**FAICAR**

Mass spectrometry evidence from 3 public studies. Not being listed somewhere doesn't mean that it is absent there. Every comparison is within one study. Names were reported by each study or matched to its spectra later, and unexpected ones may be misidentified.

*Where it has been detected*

• UOK262 cells (Homo sapiens): 1 study
• BT-474 cells (Homo sapiens): 1 study
• brain (Mus musculus): 1 study
• heart (Mus musculus): 1 study
• liver (Mus musculus): 1 study
• cultured cells (Saccharomyces cerevisiae): 1 study

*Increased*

• 1 uM Fasnall vs untreated [human BT-474 breast cancer cells (intracellular metabolites)]: 9.2-fold (n=3)
• 5 uM Fasnall vs untreated [human BT-474 breast cancer cells (intracellular metabolites)]: 6.4-fold (n=3)
• 5 mM dimethylmalonate vs untreated [human BT-474 breast cancer cells (intracellular metabolites)]: 2.6-fold (n=3)